Iars2 – Isoleucine--tRNA ligase, mitochondrial in Mus musculus (entries 1 to 223 of 447)

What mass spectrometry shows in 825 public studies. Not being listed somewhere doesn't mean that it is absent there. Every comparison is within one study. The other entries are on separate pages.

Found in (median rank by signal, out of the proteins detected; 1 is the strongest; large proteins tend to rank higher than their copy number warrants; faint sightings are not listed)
- adipose tissue — no. 190 of 6500 (1 study)
- N9 microglia — no. 210 of 6300 (1 study)
- colon epithelium (Mus musculus with Citrobacter rodentium) — no. 230 of 6300 (1 study)
- cortical astrocytes — no. 320 of 6500 (1 study)
- colon epithelial cells — no. 310 of 4700 (5 studies, 280 to 2100)
- diaphragm — no. 360 of 6100 (1 study)
- LLC cells — no. 350 of 5500 (1 study)
- spinal cord neural stem cells — no. 360 of 5400 (1 study)
- gastric epithelial cells — no. 340 of 4400 (1 study)
- sperm — no. 340 of 4200 (3 studies, 140 to 390)
- heart infarct border zone — no. 290 of 2900 (1 study)
- left ventricle — no. 370 of 4600 (7 studies, 210 to 930)
- left atrium — no. 410 of 5300 (2 studies, 340 to 490)
- right ventricle — no. 410 of 4800 (4 studies, 340 to 900)
- hepatoma cells — no. 540 of 8600 (1 study)
- right atrium — no. 460 of 5500 (2 studies, 390 to 530)
- midbrain — no. 450 of 5100 (1 study)
- cardiomyocytes — no. 270 of 1800 (3 studies, 240 to 300)
- distal colon — no. 500 of 6000 (1 study)
- cancer-associated fibroblasts — no. 490 of 5500 (1 study)
- KP-1 cells — no. 400 of 3600 (1 study)
- heart — no. 390 of 3400 (37 studies, middle half 310 to 500)
- reprogrammed hepatocytes — no. 410 of 3800 (1 study)
- proximal colon — no. 520 of 5900 (1 study)
- brown adipose tissue — no. 420 of 3800 (12 studies, middle half 300 to 460)
- B16 cells — no. 500 of 5600 (1 study)
- heart left ventricle — no. 350 of 2500 (8 studies, middle half 340 to 390)
- spermatogonia — no. 540 of 5900 (2 studies, 390 to 690)
- ovary — no. 600 of 6900 (2 studies, 580 to 620)
- NSC-34 cells — no. 570 of 6300 (1 study)
- kidney tubules — no. 560 of 6100 (2 studies, 550 to 580)
- mini-oocytes — no. 580 of 6000 (1 study)
- B16-F10 cells — no. 670 of 7400 (1 study)
- subcutaneous adipose tissue — no. 620 of 6200 (2 studies, 440 to 800)
- lung fibroblasts — no. 680 of 7100 (1 study)
- thalamus — no. 580 of 5200 (2 studies, 420 to 740)
- mixed forebrain culture — no. 460 of 3300 (1 study)
- skeletal muscle fibers — no. 350 of 1800 (1 study)
- glomeruli — no. 810 of 9700 (1 study)
- prefrontal cortex — no. 640 of 5600 (4 studies, 280 to 690)
- intestinal epithelial cells — no. 730 of 7300 (1 study)
- kidney — no. 600 of 4800 (28 studies, middle half 420 to 760)
- lymph node fibroblastic reticular cells — no. 460 of 2800 (1 study)
- circle of Willis — no. 570 of 4000 (1 study)
- rectus femoris muscle — no. 480 of 2700 (1 study)
- mesangial cells — no. 540 of 3500 (1 study)
- ML-1 cells — no. 780 of 7000 (1 study)
- mIMCD-3 cells — no. 680 of 5100 (2 studies, 610 to 750)
- large intestine — no. 820 of 7300 (1 study)
- ileum — no. 620 of 3800 (2 studies, 510 to 720)
- liver endothelial cells — no. 640 of 4100 (1 study)
- primary myoblasts — no. 710 of 5000 (2 studies, 630 to 790)
- lymph node T cells — no. 850 of 7000 (1 study)
- thoracic aorta — no. 920 of 7900 (1 study)
- type II pneumocytes — no. 420 of 1600 (1 study)
- medial prefrontal cortex — no. 510 of 2400 (1 study)
- striatum — no. 750 of 5100 (9 studies, middle half 650 to 900)
- muscle — no. 620 of 3500 (3 studies, 510 to 630)
- hepatocytes — no. 670 of 3900 (5 studies, 520 to 2200)
- brain endothelial cells — no. 700 of 4300 (5 studies, 410 to 1000)
- astrocytes — no. 880 of 6800 (2 studies, 540 to 1200)
- Y1 cells — no. 630 of 3400 (1 study)
- visceral adipose tissue — no. 860 of 6300 (2 studies, 790 to 940)
- small intestine epithelium — no. 710 of 4200 (2 studies, 510 to 910)
- muscle satellite cells — no. 570 of 2700 (1 study)
- KPK cells — no. 670 of 3700 (1 study)
- cultured hippocampal neurons — no. 740 of 4400 (1 study)
- gonadal adipose tissue — no. 900 of 6400 (1 study)
- LM3 cells — no. 860 of 5800 (1 study)
- podocytes — no. 840 of 5500 (2 studies, 780 to 890)
- small intestine — no. 880 of 6000 (2 studies, 760 to 990)
- neural retina — no. 900 of 6200 (2 studies, 630 to 1200)
- round spermatids — no. 900 of 6100 (2 studies, 850 to 960)
- cortical cultures (Mus musculus with Human alphaherpesvirus 1) — no. 740 of 4100 (1 study)
- fibroblasts — no. 940 of 6400 (2 studies, 720 to 1100)
- colon (Mus musculus with Citrobacter rodentium) — no. 810 of 4700 (1 study)
- ventral tegmental area — no. 670 of 3200 (1 study)
- spleen B cells — no. 910 of 5900 (2 studies, 880 to 940)
- pancreatic islets — no. 910 of 5900 (5 studies, 640 to 1200)
- C2C12 cells — no. 930 of 6100 (2 studies, 850 to 1000)
- alveolar type 2 cells — no. 730 of 3700 (1 study)
- kidney glomerulus — no. 1100 of 8800 (1 study)
- Th2 cells — no. 1000 of 7200 (2 studies, 860 to 1200)
- liver sinusoidal endothelial cells — no. 980 of 6500 (1 study)
- glomerular endothelial cells — no. 770 of 4000 (1 study)
- kidney cortex — no. 500 of 1700 (1 study)
- forebrain — no. 840 of 4700 (2 studies, 430 to 1300)
- testis — no. 890 of 5200 (9 studies, middle half 680 to 1000)
- gastruloids — no. 880 of 5000 (1 study)
- pulmonary artery smooth muscle cells — no. 590 of 2200 (1 study)
- B cells — no. 970 of 6000 (3 studies, 800 to 1300)
- hippocampus — no. 810 of 4200 (43 studies, middle half 700 to 1100)
- brain — no. 840 of 4400 (44 studies, middle half 620 to 1000)
- MH22a cells — no. 1000 of 6300 (1 study)
- Th17 cells — no. 860 of 4600 (2 studies, 640 to 1100)
- dorsal root ganglion — no. 1100 of 7900 (3 studies, 300 to 1200)
- soleus muscle — no. 770 of 3500 (8 studies, middle half 480 to 900)
- kidney medullary cells — no. 840 of 4200 (1 study)
- stomach — no. 1100 of 7700 (3 studies, 890 to 1400)
- cecum — no. 850 of 4200 (1 study)
- epididymal white adipose tissue — no. 910 of 4800 (5 studies, 710 to 1000)
- intestinal organoids — no. 890 of 4600 (3 studies, 740 to 980)
- preosteoclasts — no. 980 of 5600 (1 study)
- submandibular gland — no. 820 of 3900 (1 study)
- activated splenocytes — no. 940 of 5000 (1 study)
- kidney (Mus musculus with Mouse kidney parvovirus) — no. 600 of 2100 (1 study)
- 3T3-L1 adipocytes — no. 720 of 3000 (1 study)
- liver — no. 920 of 4800 (89 studies, middle half 700 to 1100)
- cortical cultures — no. 870 of 4200 (1 study)
- IMG microglial cells — no. 1200 of 7700 (2 studies)
- cerebral cortex — no. 900 of 4400 (16 studies, middle half 530 to 1400)
- gonadal white adipocytes — no. 1200 of 7600 (1 study)
- corpus callosum — no. 980 of 5100 (2 studies, 590 to 1400)
- blood progenitor cells — no. 1200 of 8300 (1 study)
- immortalized macrophages — no. 800 of 3400 (2 studies, 580 to 1000)
- subcutaneous white adipose tissue — no. 1100 of 6100 (3 studies, 1000 to 1200)
- Hoxb8 progenitor cells — no. 960 of 4800 (1 study)
- pericytes — no. 990 of 5000 (1 study)
- BV-2 cells — no. 1100 of 6100 (4 studies, 770 to 1800)
- liver-recruited macrophages — no. 950 of 4600 (1 study)
- cortical thymic epithelial cells — no. 760 of 2900 (1 study)
- AML cells — no. 1100 of 5600 (1 study)
- skeletal muscle — no. 820 of 3300 (15 studies, middle half 590 to 1200)
- MutuDC cells — no. 1200 of 6400 (1 study)
- paw skin — no. 1200 of 6900 (2 studies, 1100 to 1300)
- lung — no. 1100 of 5700 (19 studies, middle half 730 to 1300)
- colon enterocytes — no. 570 of 1500 (1 study)
- lacrimal gland — no. 570 of 1500 (1 study)
- spermatocytes — no. 1300 of 7000 (1 study)
- alveolar macrophages — no. 960 of 4000 (1 study)
- hippocampal slice culture — no. 640 of 1800 (1 study)
- triceps brachii muscle — no. 680 of 2000 (1 study)
- TtT/GF cells — no. 680 of 2000 (1 study)
- pancreas — no. 1300 of 7000 (3 studies, 970 to 1300)
- extensor digitorum longus muscle — no. 900 of 3400 (2 studies, 870 to 920)
- lineage-negative bone marrow cells — no. 980 of 4000 (1 study)
- activated B cells — no. 1400 of 7800 (2 studies, 1100 to 1700)
- Purkinje cells — no. 800 of 2600 (1 study)
- olfactory bulb — no. 940 of 3600 (3 studies, 740 to 2300)
- muscle stem cells — no. 1200 of 5900 (2 studies, 870 to 1500)
- middle cerebral artery — no. 520 of 1100 (1 study)
- muscle-tendon junction — no. 920 of 3400 (1 study)
- preCFU-E bone marrow progenitors — no. 1100 of 4400 (1 study)
- iKras PDAC cells — no. 1100 of 5100 (1 study)
- bEnd.3 cells — no. 1200 of 5300 (2 studies, 840 to 1500)
- blastocyst — no. 1100 of 4300 (4 studies, 670 to 1800)
- retina — no. 890 of 3100 (15 studies, middle half 620 to 1100)
- colon absorptive progenitor cells — no. 650 of 1600 (1 study)
- embryo head — no. 1400 of 7400 (1 study)
- spleen — no. 1300 of 6600 (11 studies, middle half 920 to 1600)
- germinal vesicle oocytes — no. 990 of 3800 (2 studies, 920 to 1100)
- MEF cells — no. 1200 of 5100 (1 study)
- cortex — no. 940 of 3400 (4 studies, 560 to 1500)
- leukemia stem cells — no. 1300 of 6100 (2 studies)
- J774A.1 cells — no. 1300 of 5900 (1 study)
- osteoclasts — no. 960 of 3400 (1 study)
- superior mesenteric artery — no. 810 of 2400 (1 study)
- Ba/F3 cells — no. 1200 of 4900 (3 studies, 780 to 1200)
- T-cell blasts — no. 1100 of 4100 (1 study)
- cytotoxic T cells — no. 1300 of 6600 (5 studies, 1200 to 1400)
- Neuro-2a cells — no. 1400 of 6900 (3 studies, 1100 to 2000)
- oocytes — no. 1000 of 3600 (5 studies, 37 to 1400)
- skin fibroblasts — no. 1200 of 5400 (1 study)
- gonadal white adipose tissue — no. 550 of 1000 (1 study)
- tenocytes — no. 1300 of 6200 (1 study)
- hypothalamus — no. 1100 of 3900 (9 studies, middle half 870 to 1400)
- colon — no. 1000 of 3400 (11 studies, middle half 860 to 1300)
- NCU10K cells — no. 1000 of 3600 (1 study)
- back skin — no. 1000 of 3600 (1 study)
- aortic root — no. 860 of 2400 (1 study)
- suprachiasmatic nucleus — no. 680 of 1500 (1 study)
- bone marrow-derived macrophages — no. 1300 of 5100 (11 studies, middle half 1100 to 1900)
- gastrocnemius muscle — no. 980 of 3100 (6 studies, 860 to 1200)
- retinal progenitor cells — no. 1200 of 4700 (1 study)
- bone marrow-derived dendritic cells (Mus musculus with Murine coronavirus) — no. 900 of 2600 (1 study)
- CD8+ T cells — no. 1400 of 6500 (15 studies, middle half 1100 to 1900)
- RAW264.7 cells — no. 1300 of 5300 (3 studies, 1100 to 1600)
- AML12 cells — no. 1100 of 4100 (3 studies, 660 to 1500)
- cardiac endothelial cells — no. 830 of 2100 (1 study)
- sublingual gland — no. 1100 of 3900 (1 study)
- T cells — no. 1400 of 6100 (3 studies, 1100 to 2300)
- sciatic nerve — no. 1500 of 6400 (5 studies, 840 to 2200)
- microglia — no. 1400 of 5600 (10 studies, middle half 1100 to 2300)
- naive CD8+ T cells — no. 1300 of 4700 (2 studies, 900 to 1600)
- immortalized bone marrow-derived macrophages — no. 1300 of 5100 (3 studies, 1300 to 1600)
- marginal zone B cells — no. 1300 of 4900 (1 study)
- splenic marginal zone B cells — no. 1300 of 4900 (1 study)
- cerebellum — no. 1200 of 4500 (10 studies, middle half 860 to 1900)
- ear dermis — no. 820 of 2000 (1 study)
- inhibitory forebrain neurons — no. 1100 of 3800 (1 study)
- hematopoietic progenitor cells — no. 1500 of 6600 (1 study)
- hippocampal neurons — no. 1600 of 7300 (2 studies, 920 to 2300)
- colon crypt stem cells — no. 750 of 1600 (1 study)
- ventral mesencephalon — no. 720 of 1500 (1 study)
- calvaria — no. 1300 of 4600 (1 study)
- intestine — no. 1500 of 6000 (4 studies, 470 to 2700)
- cerebral microvessels — no. 900 of 2300 (1 study)
- aortic arch — no. 840 of 1900 (2 studies, 780 to 890)
- nucleus pulposus — no. 1200 of 4300 (1 study)
- small cell lung cancer cells — no. 1400 of 5700 (1 study)
- peritoneal mast cells — no. 1300 of 4700 (1 study)
- spinal cord stem cell cultures — no. 1300 of 4900 (1 study)
- spleen T cells — no. 1100 of 3300 (1 study)
- small mesenteric artery — no. 630 of 1100 (1 study)
- medial forebrain bundle — no. 740 of 1500 (1 study)
- C2C12 myotubes — no. 1200 of 3700 (4 studies, 970 to 1800)
- 8-cell embryo — no. 860 of 1900 (4 studies, 840 to 1500)
- somites — no. 1700 of 7500 (1 study)
- cortico-hippocampal neurons — no. 1200 of 3800 (1 study)
- CGR8 cells — no. 1500 of 6000 (1 study)
- 4-cell embryo — no. 900 of 2000 (3 studies, 890 to 1600)
- bone marrow pro/pre-B cells — no. 1300 of 4200 (1 study)
- primary hepatocytes — no. 1400 of 4900 (2 studies, 1000 to 1800)
- thymus — no. 1800 of 7800 (3 studies, 1400 to 1800)
- back skin dermis — no. 870 of 1900 (1 study)
- calvarial osteoblasts — no. 1400 of 4800 (1 study)
- bone marrow-derived dendritic cells — no. 1100 of 2900 (2 studies, 950 to 1200)
- embryo — no. 1500 of 5400 (2 studies, 960 to 2000)
- macrophages — no. 1500 of 5500 (2 studies, 1400 to 1600)
- Hoxb8-derived macrophages — no. 1400 of 5100 (2 studies, 1300 to 1600)
- 1-cell embryo — no. 900 of 2000 (2 studies, 890 to 920)
- cardiac outflow tract — no. 1600 of 6200 (1 study)
- embryonic stem cells — no. 1400 of 5000 (25 studies, middle half 1100 to 2000)